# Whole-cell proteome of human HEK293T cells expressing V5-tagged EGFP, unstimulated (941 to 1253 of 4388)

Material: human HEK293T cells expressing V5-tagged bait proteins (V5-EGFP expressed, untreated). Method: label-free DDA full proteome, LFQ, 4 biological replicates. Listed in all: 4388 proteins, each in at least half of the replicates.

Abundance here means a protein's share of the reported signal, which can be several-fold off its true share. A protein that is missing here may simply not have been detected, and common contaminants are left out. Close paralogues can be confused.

Rank,Gene,Name,Share (%)
941,CELF1,CUGBP Elav-like family member 1,0.018
942,NUP153,Nuclear pore complex protein Nup153,0.018
943,EEF1E1,Eukaryotic translation elongation factor 1 epsilon-1,0.018
944,HAT1,Histone acetyltransferase type B catalytic subunit,0.018
945,SACM1L,Phosphatidylinositol-3-phosphatase SAC1,0.018
946,GSTO1,Glutathione S-transferase omega-1,0.018
947,CPSF7,Cleavage and polyadenylation specificity factor subunit 7,0.018
948,EDF1,Endothelial differentiation-related factor 1,0.018
949,NXF1,Nuclear RNA export factor 1,0.018
950,ECPAS,Proteasome adapter and scaffold protein ECM29,0.018
951,MAPK1,Mitogen-activated protein kinase 1,0.018
952,SUCLG1,"Succinate--CoA ligase [ADP/GDP-forming] subunit alpha, mitochondrial",0.018
953,ARPC4,Actin-related protein 2/3 complex subunit 4,0.018
954,WDR75,WD repeat-containing protein 75,0.018
955,ZNF638,Zinc finger protein 638,0.018
956,SLC1A5,Neutral amino acid transporter B(0),0.018
957,SRPK1,SRSF protein kinase 1,0.017
958,RRP1,Ribosomal RNA processing protein 1 homolog A,0.017
959,TP53,Cellular tumor antigen p53,0.017
960,SRP54,Signal recognition particle subunit SRP54,0.017
961,BCAS2,Pre-mRNA-splicing factor SPF27,0.017
962,PRPF3,U4/U6 small nuclear ribonucleoprotein Prp3,0.017
963,EMG1,Ribosomal RNA small subunit methyltransferase NEP1,0.017
964,CDC73,Parafibromin,0.017
965,PSMB6,Proteasome subunit beta type-6,0.017
966,CCDC86,Coiled-coil domain-containing protein 86,0.017
967,ADH5,Alcohol dehydrogenase class-3,0.017
968,TRIP12,E3 ubiquitin-protein ligase TRIP12,0.017
969,PFKL,"ATP-dependent 6-phosphofructokinase, liver type",0.017
970,GTF3C1,General transcription factor 3C polypeptide 1,0.017
971,KIFC1,Kinesin-like protein KIFC1,0.017
972,BRD4,Bromodomain-containing protein 4,0.017
973,GSTK1,Glutathione S-transferase kappa 1,0.017
974,SEC31A,Protein transport protein Sec31A,0.017
975,URB1,Nucleolar pre-ribosomal-associated protein 1,0.017
976,FXR2,RNA-binding protein FXR2,0.017
977,RPA2,Replication protein A 32 kDa subunit,0.017
978,SRSF5,Serine/arginine-rich splicing factor 5,0.017
979,LMAN2,Vesicular integral-membrane protein VIP36,0.017
980,RPL39P5/RPL39,Putative ribosomal protein eL39-like 5,0.017
981,CTNNB1,Catenin beta-1,0.017
982,DDX19A,ATP-dependent RNA helicase DDX19A,0.017
983,NSFL1C,NSFL1 cofactor p47,0.017
984,GNAI2,Guanine nucleotide-binding protein G(i) subunit alpha-2,0.016
985,POR,NADPH--cytochrome P450 reductase,0.016
986,ABHD10,"Palmitoyl-protein thioesterase ABHD10, mitochondrial",0.016
987,LAMP1,Lysosome-associated membrane glycoprotein 1,0.016
988,EIF2S2,Eukaryotic translation initiation factor 2 subunit 2,0.016
989,RBM26,RNA-binding protein 26,0.016
990,AGL,Glycogen debranching enzyme,0.016
991,UBE2M,NEDD8-conjugating enzyme Ubc12,0.016
992,HMGN1,Non-histone chromosomal protein HMG-14,0.016
993,DLST,"Dihydrolipoyllysine-residue succinyltransferase component of 2-oxoglutarate dehydrogenase complex, mitochondrial",0.016
994,GNL2,Nucleolar GTP-binding protein 2,0.016
995,NGDN,Neuroguidin,0.016
996,ADSS2,Adenylosuccinate synthetase isozyme 2,0.016
997,ERP44,Endoplasmic reticulum resident protein 44,0.016
998,SNRPA,U1 small nuclear ribonucleoprotein A,0.016
999,KPNA3,Importin subunit alpha-4,0.016
1000,ME2,"NAD-dependent malic enzyme, mitochondrial",0.016
1001,DCTPP1,dCTP pyrophosphatase 1,0.016
1002,KRR1,KRR1 small subunit processome component homolog,0.016
1003,MAP2K2,Dual specificity mitogen-activated protein kinase kinase 2,0.016
1004,STAU1,Double-stranded RNA-binding protein Staufen homolog 1,0.016
1005,ACAT2,"Acetyl-CoA acetyltransferase, cytosolic",0.016
1006,PSMB4,Proteasome subunit beta type-4,0.016
1007,CMPK1,UMP-CMP kinase,0.016
1008,POLR1A,DNA-directed RNA polymerase I subunit RPA1,0.016
1009,ERO1A,ERO1-like protein alpha,0.016
1010,PRP4K,Serine/threonine-protein kinase PRP4 homolog,0.016
1011,NIP7,60S ribosome subunit biogenesis protein NIP7 homolog,0.016
1012,HDGFL2,Hepatoma-derived growth factor-related protein 2,0.016
1013,TUBB2B,Tubulin beta-2B chain,0.016
1014,MRPS22,Small ribosomal subunit protein mS22,0.016
1015,EIF1,Eukaryotic translation initiation factor 1,0.016
1016,PRPSAP2,Phosphoribosyl pyrophosphate synthase-associated protein 2,0.016
1017,HMOX2,Heme oxygenase 2,0.016
1018,SUPT5H,Transcription elongation factor SPT5,0.016
1019,DPM1,Dolichol-phosphate mannosyltransferase subunit 1,0.016
1020,RBM34,RNA-binding protein 34,0.016
1021,CHERP,Calcium homeostasis endoplasmic reticulum protein,0.016
1022,IDE,Insulin-degrading enzyme,0.016
1023,COPS3,COP9 signalosome complex subunit 3,0.016
1024,GOLGB1,Golgin subfamily B member 1,0.016
1025,UTP18,U3 small nucleolar RNA-associated protein 18 homolog,0.016
1026,TMED2,Transmembrane emp24 domain-containing protein 2,0.016
1027,CTSD,Cathepsin D,0.016
1028,SCFD1,Sec1 family domain-containing protein 1,0.015
1029,ACAD9,"Complex I assembly factor ACAD9, mitochondrial",0.015
1030,MRE11,Double-strand break repair protein MRE11,0.015
1031,YLPM1,YLP motif-containing protein 1,0.015
1032,NPM3,Nucleoplasmin-3,0.015
1033,NUP54,Nucleoporin p54,0.015
1034,CUL1,Cullin-1,0.015
1035,TIMM50,Mitochondrial import inner membrane translocase subunit TIM50,0.015
1036,UGGT1,UDP-glucose:glycoprotein glucosyltransferase 1,0.015
1037,AHCTF1,Protein ELYS,0.015
1038,NOL6,Nucleolar protein 6,0.015
1039,VAPB,Vesicle-associated membrane protein-associated protein B/C,0.015
1040,AIMP2,Aminoacyl tRNA synthase complex-interacting multifunctional protein 2,0.015
1041,POLR1C,DNA-directed RNA polymerases I and III subunit RPAC1,0.015
1042,CRKL,Crk-like protein,0.015
1043,AKAP12,A-kinase anchor protein 12,0.015
1044,PMPCB,Mitochondrial-processing peptidase subunit beta,0.015
1045,POLR2H,"DNA-directed RNA polymerases I, II, and III subunit RPABC3",0.015
1046,UBQLN1,Ubiquilin-1,0.015
1047,TOR1AIP1,Torsin-1A-interacting protein 1,0.015
1048,CLIC4,Chloride intracellular channel protein 4,0.015
1049,CLINT1,Clathrin interactor 1,0.015
1050,PGRMC2,Membrane-associated progesterone receptor component 2,0.015
1051,ACOT7,Cytosolic acyl coenzyme A thioester hydrolase,0.015
1052,ZNF512,Zinc finger protein 512,0.015
1053,ARL8B,ADP-ribosylation factor-like protein 8B,0.015
1054,DNAJA2,DnaJ homolog subfamily A member 2,0.015
1055,CPSF3,Cleavage and polyadenylation specificity factor subunit 3,0.015
1056,RFC5,Replication factor C subunit 5,0.015
1057,PPAT,Amidophosphoribosyltransferase,0.015
1058,MOGS,Mannosyl-oligosaccharide glucosidase,0.015
1059,MCCC2,"Methylcrotonoyl-CoA carboxylase beta chain, mitochondrial",0.015
1060,EIF2A,Eukaryotic translation initiation factor 2A,0.015
1061,GEMIN5,Gem-associated protein 5,0.015
1062,RAP1B/RAP1BL,Ras-related protein Rap-1b,0.015
1063,FAF2,FAS-associated factor 2,0.015
1064,ENAH,Protein enabled homolog,0.015
1065,PGLS,6-phosphogluconolactonase,0.015
1066,LARS2,"Leucine--tRNA ligase, mitochondrial",0.015
1067,CYB5B,Cytochrome b5 type B,0.015
1068,MRPS27,Small ribosomal subunit protein mS27,0.015
1069,FKBP10,Peptidyl-prolyl cis-trans isomerase FKBP10,0.015
1070,CTNND1,Catenin delta-1,0.015
1071,HM13,Signal peptide peptidase,0.015
1072,RPL37A,Large ribosomal subunit protein eL43,0.015
1073,NARS1,"Asparagine--tRNA ligase, cytoplasmic",0.015
1074,KPNA1,Importin subunit alpha-5,0.015
1075,NDUFB10,NADH dehydrogenase [ubiquinone] 1 beta subcomplex subunit 10,0.015
1076,NCLN,BOS complex subunit NCLN,0.015
1077,FAM136A,Protein FAM136A,0.014
1078,SRI,Sorcin,0.014
1079,BAZ1A,Bromodomain adjacent to zinc finger domain protein 1A,0.014
1080,XPOT,Exportin-T,0.014
1081,HMGN5,High mobility group nucleosome-binding domain-containing protein 5,0.014
1082,CLPB,Mitochondrial disaggregase,0.014
1083,BZW2,eIF5-mimic protein 1,0.014
1084,NOL9,Polynucleotide 5'-hydroxyl-kinase NOL9,0.014
1085,GAR1,H/ACA ribonucleoprotein complex subunit 1,0.014
1086,UBE2L3/UBE2L5,Ubiquitin-conjugating enzyme E2 L3,0.014
1087,CDC37,Hsp90 co-chaperone Cdc37,0.014
1088,PPP5C,Serine/threonine-protein phosphatase 5,0.014
1089,CIRBP,Cold-inducible RNA-binding protein,0.014
1090,NVL,Nuclear valosin-containing protein-like,0.014
1091,USP14,Ubiquitin carboxyl-terminal hydrolase 14,0.014
1092,RAD21,Double-strand-break repair protein rad21 homolog,0.014
1093,RPRD1B,Regulation of nuclear pre-mRNA domain-containing protein 1B,0.014
1094,GPS1,COP9 signalosome complex subunit 1,0.014
1095,BRD2,Bromodomain-containing protein 2,0.014
1096,NCAPG,Condensin complex subunit 3,0.014
1097,SLC25A24,Mitochondrial adenyl nucleotide antiporter SLC25A24,0.014
1098,STAG2,Cohesin subunit SA-2,0.014
1099,ATXN10,Ataxin-10,0.014
1100,SGTA,Small glutamine-rich tetratricopeptide repeat-containing protein alpha,0.014
1101,SPAG9,C-Jun-amino-terminal kinase-interacting protein 4,0.014
1102,TRRAP,Transformation/transcription domain-associated protein,0.014
1103,ECH1,"Delta(3,5)-Delta(2,4)-dienoyl-CoA isomerase, mitochondrial",0.014
1104,NMT1,Glycylpeptide N-tetradecanoyltransferase 1,0.014
1105,TFAM,"Transcription factor A, mitochondrial",0.014
1106,CLTA,Clathrin light chain A,0.014
1107,PDS5A,Sister chromatid cohesion protein PDS5 homolog A,0.014
1108,SBDS,Ribosome maturation protein SBDS,0.014
1109,VRK1,Serine/threonine-protein kinase VRK1,0.014
1110,SCO1,"Protein SCO1 homolog, mitochondrial",0.014
1111,PHF6,PHD finger protein 6,0.014
1112,FAM50A,Protein FAM50A,0.014
1113,HIBCH,"3-hydroxyisobutyryl-CoA hydrolase, mitochondrial",0.014
1114,NAA50,N-alpha-acetyltransferase 50,0.014
1115,AFDN,Afadin,0.014
1116,DCAF13,DDB1- and CUL4-associated factor 13,0.014
1117,DNAAF5,Dynein axonemal assembly factor 5,0.014
1118,SAP18,Histone deacetylase complex subunit SAP18,0.014
1119,DNM1L,Dynamin-1-like protein,0.014
1120,AK4,"Adenylate kinase 4, mitochondrial",0.014
1121,GLS,"Glutaminase kidney isoform, mitochondrial",0.014
1122,NUP35,Nucleoporin NUP35,0.014
1123,DDX10,Probable ATP-dependent RNA helicase DDX10,0.014
1124,RCN2,Reticulocalbin-2,0.014
1125,NUTF2,Nuclear transport factor 2,0.014
1126,RPA3,Replication protein A 14 kDa subunit,0.014
1127,GATAD2A,Transcriptional repressor p66-alpha,0.014
1128,SAMM50,Sorting and assembly machinery component 50 homolog,0.014
1129,PSMD4,26S proteasome non-ATPase regulatory subunit 4,0.014
1130,ATP5PF,"ATP synthase peripheral stalk subunit F6, mitochondrial",0.013
1131,ATG2B,Autophagy-related protein 2 homolog B,0.013
1132,UMPS,Uridine 5'-monophosphate synthase,0.013
1133,UTP6,U3 small nucleolar RNA-associated protein 6 homolog,0.013
1134,GRHPR,Glyoxylate reductase/hydroxypyruvate reductase,0.013
1135,CDKN2A,Cyclin-dependent kinase inhibitor 2A,0.013
1136,ZC3H11A,Zinc finger CCCH domain-containing protein 11A,0.013
1137,MPHOSPH10,U3 small nucleolar ribonucleoprotein protein MPP10,0.013
1138,PWP1,Periodic tryptophan protein 1 homolog,0.013
1139,COPS2,COP9 signalosome complex subunit 2,0.013
1140,GFPT1,Glutamine--fructose-6-phosphate aminotransferase [isomerizing] 1,0.013
1141,UHRF1,E3 ubiquitin-protein ligase UHRF1,0.013
1142,SKP1,S-phase kinase-associated protein 1,0.013
1143,RECQL,ATP-dependent DNA helicase Q1,0.013
1144,SRRM1,Serine/arginine repetitive matrix protein 1,0.013
1145,FDPS,Farnesyl pyrophosphate synthase,0.013
1146,SF3B5,Splicing factor 3B subunit 5,0.013
1147,SEC22B,Vesicle-trafficking protein SEC22b,0.013
1148,PAFAH1B1,Platelet-activating factor acetylhydrolase IB subunit beta,0.013
1149,DTYMK,Thymidylate kinase,0.013
1150,CLUH,Clustered mitochondria protein homolog,0.013
1151,RAVER1,Ribonucleoprotein PTB-binding 1,0.013
1152,TSNAX,Translin-associated protein X,0.013
1153,CNN3,Calponin-3,0.013
1154,IMP4,U3 small nucleolar ribonucleoprotein protein IMP4,0.013
1155,HSDL2,Hydroxysteroid dehydrogenase-like protein 2,0.013
1156,MRPS34,Small ribosomal subunit protein mS34,0.013
1157,UNC45A,Protein unc-45 homolog A,0.013
1158,SLC25A10,Mitochondrial dicarboxylate carrier,0.013
1159,RAB8A,Ras-related protein Rab-8A,0.013
1160,NUP188,Nucleoporin NUP188,0.013
1161,RFC3,Replication factor C subunit 3,0.013
1162,AQR,RNA helicase aquarius,0.013
1163,GLYR1,Cytokine-like nuclear factor N-PAC,0.013
1164,DAZAP1,DAZ-associated protein 1,0.013
1165,POLDIP2,Polymerase delta-interacting protein 2,0.013
1166,MRPS7,Small ribosomal subunit protein uS7m,0.013
1167,CNPY2,Protein canopy homolog 2,0.013
1168,LMAN1,Protein ERGIC-53,0.013
1169,VPS26A,Vacuolar protein sorting-associated protein 26A,0.013
1170,ZC3HAV1,Zinc finger CCCH-type antiviral protein 1,0.013
1171,MESD,LRP chaperone MESD,0.013
1172,PPP1CA,Serine/threonine-protein phosphatase PP1-alpha catalytic subunit,0.013
1173,RPP30,Ribonuclease P protein subunit p30,0.013
1174,SRPRA,Signal recognition particle receptor subunit alpha,0.013
1175,NCBP1,Nuclear cap-binding protein subunit 1,0.013
1176,NOL10,Nucleolar protein 10,0.013
1177,DSP,Desmoplakin,0.013
1178,CPT2,"Carnitine O-palmitoyltransferase 2, mitochondrial",0.013
1179,PPP1CB,Serine/threonine-protein phosphatase PP1-beta catalytic subunit,0.013
1180,CNP,"2',3'-cyclic-nucleotide 3'-phosphodiesterase",0.013
1181,AP2A2,AP-2 complex subunit alpha-2,0.013
1182,BAG6,Large proline-rich protein BAG6,0.013
1183,ALDH3A2,Aldehyde dehydrogenase family 3 member A2,0.013
1184,UBE2O,(E3-independent) E2 ubiquitin-conjugating enzyme,0.013
1185,NTPCR,Cancer-related nucleoside-triphosphatase,0.013
1186,UBXN1,UBX domain-containing protein 1,0.013
1187,ELOC,Elongin-C,0.013
1188,TFG,Protein TFG,0.013
1189,TSR1,Pre-rRNA-processing protein TSR1 homolog,0.012
1190,COPE,Coatomer subunit epsilon,0.012
1191,AP3B1,AP-3 complex subunit beta-1,0.012
1192,NDUFA9,"NADH dehydrogenase [ubiquinone] 1 alpha subcomplex subunit 9, mitochondrial",0.012
1193,RFC2,Replication factor C subunit 2,0.012
1194,MAGED2,Melanoma-associated antigen D2,0.012
1195,TCEA1,Transcription elongation factor A protein 1,0.012
1196,DAP3,Small ribosomal subunit protein mS29,0.012
1197,PPIH,Peptidyl-prolyl cis-trans isomerase H,0.012
1198,SUCLG2,"Succinate--CoA ligase [GDP-forming] subunit beta, mitochondrial",0.012
1199,ELP1,Elongator complex protein 1,0.012
1200,ADNP,Activity-dependent neuroprotector homeobox protein,0.012
1201,YARS2,"Tyrosine--tRNA ligase, mitochondrial",0.012
1202,IDH1,Isocitrate dehydrogenase [NADP] cytoplasmic,0.012
1203,PIN4,Peptidyl-prolyl cis-trans isomerase NIMA-interacting 4,0.012
1204,HMGA1,High mobility group protein HMG-I/HMG-Y,0.012
1205,DIAPH1,Protein diaphanous homolog 1,0.012
1206,FBLL1,RNA 2'-O-methyltransferase FBLL1,0.012
1207,PSMB3,Proteasome subunit beta type-3,0.012
1208,CYFIP1,Cytoplasmic FMR1-interacting protein 1,0.012
1209,PTCD3,Small ribosomal subunit protein mS39,0.012
1210,NEDD8,Ubiquitin-like protein NEDD8,0.012
1211,CDK4,Cyclin-dependent kinase 4,0.012
1212,LSM6,U6 snRNA-associated Sm-like protein LSm6,0.012
1213,GRWD1,Glutamate-rich WD repeat-containing protein 1,0.012
1214,MTAP,S-methyl-5'-thioadenosine phosphorylase,0.012
1215,SSR1,Translocon-associated protein subunit alpha,0.012
1216,RNF2,E3 ubiquitin-protein ligase RING2,0.012
1217,PFDN2,Prefoldin subunit 2,0.012
1218,PLXNA1,Plexin-A1,0.012
1219,WBP11,WW domain-binding protein 11,0.012
1220,CARS1,"Cysteine--tRNA ligase, cytoplasmic",0.012
1221,ESD,S-formylglutathione hydrolase,0.012
1222,TPD52L2,Tumor protein D54,0.012
1223,NUP85,Nuclear pore complex protein Nup85,0.012
1224,HTATSF1,17S U2 SnRNP complex component HTATSF1,0.012
1225,LSM2,U6 snRNA-associated Sm-like protein LSm2,0.012
1226,AP1G1,AP-1 complex subunit gamma-1,0.012
1227,MAD2L1,Mitotic spindle assembly checkpoint protein MAD2A,0.012
1228,HELLS,Lymphoid-specific helicase,0.012
1229,CHMP4B,Charged multivesicular body protein 4b,0.012
1230,RBM17,Splicing factor 45,0.012
1231,TIAL1,Nucleolysin TIAR,0.012
1232,SLC25A1,"Tricarboxylate transport protein, mitochondrial",0.012
1233,PNO1,RNA-binding protein PNO1,0.012
1234,RBM12,RNA-binding protein 12,0.012
1235,GPATCH4,G patch domain-containing protein 4,0.012
1236,DNAJB1,DnaJ homolog subfamily B member 1,0.012
1237,POLDIP3,Polymerase delta-interacting protein 3,0.012
1238,CLPX,"ATP-dependent clpX-like chaperone, mitochondrial",0.012
1239,NANS,N-acetylneuraminate-9-phosphate synthase,0.012
1240,CUL3,Cullin-3,0.012
1241,PFKM,"ATP-dependent 6-phosphofructokinase, muscle type",0.012
1242,USP10,Ubiquitin carboxyl-terminal hydrolase 10,0.012
1243,EIF2AK2,"Interferon-induced, double-stranded RNA-activated protein kinase",0.012
1244,GEMIN4,Gem-associated protein 4,0.012
1245,NAXE,NAD(P)H-hydrate epimerase,0.012
1246,RO60,RNA-binding protein RO60,0.012
1247,IGF2BP3,Insulin-like growth factor 2 mRNA-binding protein 3,0.012
1248,ARPC3,Actin-related protein 2/3 complex subunit 3,0.012
1249,RPL30,Large ribosomal subunit protein eL30,0.012
1250,JPT2,Jupiter microtubule associated homolog 2,0.012
1251,SCAMP3,Secretory carrier-associated membrane protein 3,0.012
1252,TPX2,Targeting protein for Xklp2,0.011
1253,SRP9,Signal recognition particle 9 kDa protein,0.011